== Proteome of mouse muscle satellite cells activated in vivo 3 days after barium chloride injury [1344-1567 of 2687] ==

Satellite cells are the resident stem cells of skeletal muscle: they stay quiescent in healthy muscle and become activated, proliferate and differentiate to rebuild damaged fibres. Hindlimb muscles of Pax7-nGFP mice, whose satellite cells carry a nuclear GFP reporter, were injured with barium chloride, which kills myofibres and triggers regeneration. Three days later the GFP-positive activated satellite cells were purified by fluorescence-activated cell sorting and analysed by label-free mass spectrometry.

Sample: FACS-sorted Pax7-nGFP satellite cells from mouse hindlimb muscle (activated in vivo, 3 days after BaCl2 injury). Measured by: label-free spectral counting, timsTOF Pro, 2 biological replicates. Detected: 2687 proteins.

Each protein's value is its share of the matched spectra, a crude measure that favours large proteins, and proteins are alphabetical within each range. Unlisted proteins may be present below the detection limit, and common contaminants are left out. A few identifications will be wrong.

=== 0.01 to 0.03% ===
Aladin (Aaas); ATP-binding cassette sub-family F member 3 (Abcf3); Very long-chain specific acyl-CoA dehydrogenase, mitochondrial (Acadvl); Cytoplasmic aconitate hydratase (Aco1); ADP-ribosylhydrolase ARH1 (Adprh); S-adenosylhomocysteine hydrolase-like protein 1 (Ahcyl1); AH receptor-interacting protein (Aip); GTP:AMP phosphotransferase AK3, mitochondrial (Ak3); A-kinase anchor protein 8 (Akap8); Aldehyde dehydrogenase family 16 member A1 (Aldh16a1); Alpha-methylacyl-CoA racemase (Amacr); AP-1 complex subunit beta-1 (Ap1b1); DNA dC->dU-editing enzyme APOBEC-3 (Apobec3); ADP-ribosylation factor GTPase-activating protein 2 (Arfgap2); Rho GTPase-activating protein 1 (Arhgap1); AT-rich interactive domain-containing protein 1A (Arid1a); Armadillo repeat-containing protein 10 (Armc10); Actin-related protein 2/3 complex subunit 5 (Arpc5); Acid ceramidase (Asah1); Sodium/potassium-transporting ATPase subunit beta-3 (Atp1b3); BAG family molecular chaperone regulator 3 (Bag3); Breast cancer anti-estrogen resistance protein 1 (Bcar1); Protein bicaudal D homolog 2 (Bicd2); Golgi-resident adenosine 3',5'-bisphosphate 3'-phosphatase (Bpnt2); BRI3-binding protein (Bri3bp); Calcium-binding protein 39 (Cab39); Calcium/calmodulin-dependent protein kinase type II subunit gamma (Camk2g); Calpain-1 catalytic subunit (Capn1); Calpain small subunit 1 (Capns1).
F-actin-capping protein subunit alpha-1 (Capza1); Core-binding factor subunit beta (Cbfb); CD2-associated protein (Cd2ap); Cadherin-2 (Cdh2); Cyclin-dependent kinase 11B (Cdk11b); Centrosomal protein of 55 kDa (Cep55); Craniofacial development protein 1 (Cfdp1); MICOS complex subunit Mic19 (Chchd3); Chromosome transmission fidelity protein 18 homolog (Chtf18); Chromatin target of PRMT1 protein (Chtop); Anamorsin (Ciapin1); Clathrin interactor 1 (Clint1); ATP-dependent Clp protease proteolytic subunit, mitochondrial (Clpp); ATP-dependent clpX-like chaperone, mitochondrial (Clpx); COMM domain-containing protein 3 (Commd3); Casein kinase II subunit beta (Csnk2b); Cystatin-B (Cstb); Cleavage stimulation factor subunit 3 (Cstf3); RNA polymerase II subunit A C-terminal domain phosphatase (Ctdp1); RNA polymerase-associated protein CTR9 homolog (Ctr9); Cullin-4A (Cul4a); Drebrin (Dbn1); ATP-dependent RNA helicase DDX24 (Ddx24); Dimethyladenosine transferase (Dimt1); DnaJ homolog subfamily B member 1 (Dnajb1); 5-hydroxymethyl-dUMP N-hydrolase (Dnph1); Deoxynucleotidyltransferase terminal-interacting protein 2 (Dnttip2); Developmentally-regulated GTP-binding protein 2 (Drg2); Thymidylate kinase (Dtymk).
tRNA-dihydrouridine(47) synthase [NAD(P)(+)]-like (Dus3l); Dynein light chain roadblock-type 1 (Dynlrb1); Endothelial differentiation-related factor 1 (Edf1); EF-hand domain-containing protein D2 (Efhd2); Translation initiation factor eIF2B subunit beta (Eif2b2); Eukaryotic translation initiation factor 4E (Eif4e); Elongator complex protein 2 (Elp2); ER membrane protein complex subunit 2 (Emc2); Ribosomal RNA small subunit methyltransferase NEP1 (Emg1); Exosome complex exonuclease RRP42 (Exosc7); FAS-associated factor 2 (Faf2); F-box only protein 30 (Fbxo30); Flap endonuclease 1 (Fen1); Four and a half LIM domains protein 3 (Fhl3); Peptidyl-prolyl cis-trans isomerase FKBP2 (Fkbp2); Peptidyl-prolyl cis-trans isomerase FKBP5 (Fkbp5); Alpha-ketoglutarate-dependent dioxygenase FTO (Fto); RNA-binding protein FXR2 (Fxr2); Ras GTPase-activating protein-binding protein 2 (G3bp2); Transcriptional repressor p66-beta (Gatad2b); Rab GDP dissociation inhibitor alpha (Gdi1); ATPase GET3 (Get3); GDP-L-fucose synthase (Gfus); Glutaredoxin-related protein 5, mitochondrial (Glrx5); Golgi reassembly-stacking protein 2 (Gorasp2); Glutathione peroxidase 1 (Gpx1); Growth factor receptor-bound protein 2 (Grb2); General transcription factor IIF subunit 2 (Gtf2f2); Histone H1.0 (H1-0).
H-2 class I histocompatibility antigen, D-B alpha chain (H2-D1); Histone deacetylase 2 (Hdac2); 3-hydroxyisobutyrate dehydrogenase, mitochondrial (Hibadh); High mobility group protein HMG-I/HMG-Y (Hmga1); Serine protease HTRA2, mitochondrial (Htra2); Isocitrate dehydrogenase [NAD] subunit gamma 1, mitochondrial (Idh3g); Immunoglobulin-binding protein 1 (Igbp1); Protein Red (Ik); Inverted formin-2 (Inf2); Importin-11 (Ipo11); Integrin alpha-3 (Itga3); Jupiter microtubule associated homolog 2 (Jpt2); KH domain-containing, RNA-binding, signal transduction-associated protein 1 (Khdrbs1); Kinesin-like protein KIF20A (Kif20a); Kinesin-like protein KIF22 (Kif22); Kelch domain-containing protein 4 (Klhdc4); La-related protein 7 (Larp7); LIM and senescent cell antigen-like-containing domain protein 1 (Lims1); Vesicular integral-membrane protein VIP36 (Lman2); Lipoma-preferred partner homolog (Lpp); Protein LSM14 homolog A (Lsm14a); Microtubule-actin cross-linking factor 1, isoforms 1/2/3/4 (Macf1); Mitotic spindle assembly checkpoint protein MAD2A (Mad2l1); Protein MAK16 homolog (Mak16); Dual specificity mitogen-activated protein kinase kinase 3 (Map2k3); Myristoylated alanine-rich C-kinase substrate (Marcks); Methyl-CpG-binding domain protein 3 (Mbd3); Protein MEMO1 (Memo1); Protein MIX23 (Mix23).
Double-strand break repair protein MRE11 (Mre11); Large ribosomal subunit protein uL1m (Mrpl1); Mitochondrial carrier homolog 2 (Mtch2); N-acetylneuraminate-9-phosphate synthase (Nans); Nicastrin (Ncstn); Cytochrome c oxidase subunit NDUFA4 (Ndufa4); H/ACA ribonucleoprotein complex subunit 2 (Nhp2); Nucleolar complex protein 3 homolog (Noc3l); Nucleolar complex protein 4 homolog (Noc4l); Nucleolar protein 11 (Nol11); H/ACA ribonucleoprotein complex subunit 3 (Nop10); Histone-lysine N-methyltransferase NSD2 (Nsd2); NudC domain-containing protein 1 (Nudcd1); ADP-sugar pyrophosphatase (Nudt5); OCIA domain-containing protein 1 (Ociad1); Ubiquitin thioesterase OTUB1 (Otub1); p21-activated protein kinase-interacting protein 1 (Pak1ip1); Poly(rC)-binding protein 4 (Pcbp4); 28 kDa heat- and acid-stable phosphoprotein (Pdap1); 2',5'-phosphodiesterase 12 (Pde12); PDZ and LIM domain protein 7 (Pdlim7); Astrocytic phosphoprotein PEA-15 (Pea15); Prefoldin subunit 5 (Pfdn5); 6-phosphogluconolactonase (Pgls); Glycerol-3-phosphate phosphatase (Pgp); Membrane-associated progesterone receptor component 2 (Pgrmc2); Plastin-3 (Pls3); Mitochondrial-processing peptidase subunit beta (Pmpcb); DNA polymerase alpha subunit B (Pola2).
DNA polymerase epsilon catalytic subunit A (Pole); DNA-directed RNA polymerase I subunit RPA2 (Polr1b); DNA-directed RNA polymerases I and III subunit RPAC1 (Polr1c); Peptidyl-prolyl cis-trans isomerase G (Ppig); Protein phosphatase 1 regulatory subunit 12A (Ppp1r12a); Protein phosphatase 1 regulatory subunit 14B (Ppp1r14b); Serine/threonine-protein phosphatase 4 regulatory subunit 1 (Ppp4r1); Serine/threonine-protein phosphatase 6 regulatory subunit 3 (Ppp6r3); DNA primase large subunit (Prim2); 5'-AMP-activated protein kinase catalytic subunit alpha-1 (Prkaa1); Phosphoribosyl pyrophosphate synthase-associated protein 1 (Prpsap1); Polypyrimidine tract-binding protein 2 (Ptbp2); Pumilio homolog 1 (Pum1); Pseudouridylate synthase 1 homolog (Pus1); Paxillin (Pxn); Glycogen phosphorylase, brain form (Pygb); Dihydropteridine reductase (Qdpr); Ras-related C3 botulinum toxin substrate 1 (Rac1); Reticulocalbin-2 (Rcn2); Replication factor C subunit 4 (Rfc4); Ribosomal protein eL22-like 1 (Rpl22l1); Large ribosomal subunit protein eL29 (Rpl29); Large ribosomal subunit protein eL42 (Rpl36a); Large ribosomal subunit protein uL30-like 1 (Rpl7l1); Active regulator of SIRT1 (Rps19bp1); Ras-related protein R-Ras2 (Rras2); Ribosome biogenesis regulatory protein homolog (Rrs1); SAP domain-containing ribonucleoprotein (Sarnp); Ribosome maturation protein SBDS (Sbds).
Selenide, water dikinase 1 (Sephs1); Sideroflexin-1 (Sfxn1); Paired amphipathic helix protein Sin3a (Sin3a); SWI/SNF-related matrix-associated actin-dependent regulator of chromatin subfamily E member 1 (Smarce1); U5 small nuclear ribonucleoprotein 40 kDa protein (Snrnp40); U1 small nuclear ribonucleoprotein C (Snrpc); Small nuclear ribonucleoprotein Sm D1 (Snrpd1); Small nuclear ribonucleoprotein G (Snrpg); Sorting nexin-6 (Snx6); Superoxide dismutase [Mn], mitochondrial (Sod2); Serine/arginine-rich splicing factor 2 (Srsf2); Signal transducing adapter molecule 1 (Stam); Double-stranded RNA-binding protein Staufen homolog 1 (Stau1); Serine/threonine-protein kinase 24 (Stk24); Stomatin-like protein 2, mitochondrial (Stoml2); Dolichyl-diphosphooligosaccharide--protein glycosyltransferase subunit STT3B (Stt3b); Syntaxin-12 (Stx12); Activated RNA polymerase II transcriptional coactivator p15 (Sub1); Succinate--CoA ligase [ADP/GDP-forming] subunit alpha, mitochondrial (Suclg1); Small ubiquitin-related modifier 2 (Sumo2); TBC1 domain family member 15 (Tbc1d15); FAST kinase domain-containing protein 4 (Tbrg4); tRNA (guanine(6)-N(2))-methyltransferase THUMP3 (Thumpd3); Tight junction protein 1 (Tjp1); Transmembrane emp24 domain-containing protein 9 (Tmed9); Transmembrane protein 43 (Tmem43); Transformer-2 protein homolog alpha (Tra2a); E3 ubiquitin-protein ligase TRIM47 (Trim47); tRNA (adenine(58)-N(1))-methyltransferase non-catalytic subunit TRM6 (Trmt6).
CCA tRNA nucleotidyltransferase 1, mitochondrial (Trnt1); tRNA-splicing endonuclease subunit Sen34 (Tsen34); Tubulin alpha-4A chain (Tuba4a); Tubulin beta-3 chain (Tubb3); Twinfilin-1 (Twf1); NEDD8-activating enzyme E1 catalytic subunit (Uba3); E3 ubiquitin-protein ligase UBR5 (Ubr5); Protein unc-45 homolog A (Unc45a); U3 small nucleolar RNA-associated protein 15 homolog (Utp15); U3 small nucleolar RNA-associated protein 4 homolog (Utp4); Synaptic vesicle membrane protein VAT-1 homolog (Vat1); WD repeat and HMG-box DNA-binding protein 1 (Wdhd1); WD repeat-containing protein 43 (Wdr43); WD repeat-containing protein 74 (Wdr74); Exportin-4 (Xpo4); X-ray repair cross-complementing protein 6 (Xrcc6); YTH domain-containing family protein 3 (Ythdf3); Cytoplasmic 60S subunit biogenesis factor ZNF622 (Znf622); Zinc finger protein ZPR1 (Zpr1); Centromere/kinetochore protein zw10 homolog (Zw10); Zyxin (Zyx).